## Polar metabolites in Babesia divergens-infected human red blood cell cultures by CE-MS

Babesia divergens is a tick-borne apicomplexan that causes human babesiosis by multiplying inside red blood cells. Human erythrocytes were cultured with the parasite until about 40% of cells were infected. Washed pellets were extracted in cold methanol and analysed by capillary electrophoresis–mass spectrometry in positive ion mode.

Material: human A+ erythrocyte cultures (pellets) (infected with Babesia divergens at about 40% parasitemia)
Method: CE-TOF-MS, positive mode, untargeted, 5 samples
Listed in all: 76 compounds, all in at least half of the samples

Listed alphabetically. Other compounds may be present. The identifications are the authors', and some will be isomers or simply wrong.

2-Aminoadipic acid
2-Aminobutyric acid or 4-Aminobutyric acid
3-Dehydroxycarnitine
3-Hydroxydodecenoylcarnitine
4-Aminobenzoic acid
5'-Methylthioadenosine
5-Methyldeoxycytidine
Adenosine
Ala-Ala-Phe
Ala-Asp-Cys
Aminooctanoic acid
Arginine
Asn-Ser-Val
Asp-Lys
Aspartic acid
Betaine
CAR 2:0
CAR 3:0
CAR 4:0
Carnitine
Choline
Citrulline
Creatine
Creatinine
Cystine
Deoxyguanosine
Glutathione
Gly-Asn-His
Gly-Asp-Val or Glu-Ala-Ala or Ser-Pro-Ser or Ophthalmic acid
Glycerophosphocholine
Glycine
Heptanoylglycine
Hexadecasphinganine
Histidine trimethylbetaine
Hypoxanthine
Ile-Pro-Lys or Leu-Pro-Lys
Ile-Thr-Thr or Leu-Thr-Thr
Inosine
Isobutyrylcarnitine
Leu-Ala or Ile-Ala
Leu-Glu or Ile-Glu or gamma-Glu-Leu or gamma-Glu-Ile
Leu-Pro or Ile-Pro
Lys-Ser or Lysinoalanine
Lys-Val
Lysine
Methionine sulfoxide
N,N-Dimethylhistidine
N-Deoxyfructosyl-leucine or N-Deoxyfructosyl-isoleucine
N-Deoxyfructosyl-phenylalanine
N-Deoxyfructosyl-tyrosine
N-Deoxyfructosyl-valine
N-Fructosyl-arginine
N-Fructosyllysine
N6,N6,N6-Trimethyllysine
Neuraminic acid
Nicotinamide mononucleotide
Nicotinamide N-oxide
Nicotinamide or Isonicotinamide
Ornithine
Phosphocholine
Phytosphingosine
Proline betaine
Putrescine
Pyridoxal
Pyridoxine or Noradrenaline
Pyroglutamic acid
Pyroglutamine
S-Glutathionylcysteine
S-Methylcysteine sulfoxide
Spermidine
Thiamine
Thr-Arg
trans-4-Hydroxyproline
Tryptophan
Tryptophan betaine
Valine

The pellets mix infected and uninfected red cells, so host and parasite metabolites are measured together. Glutathione, carnitine and short acylcarnitines, polyamines such as spermidine and putrescine, and glycated amino acids are among the compounds detected.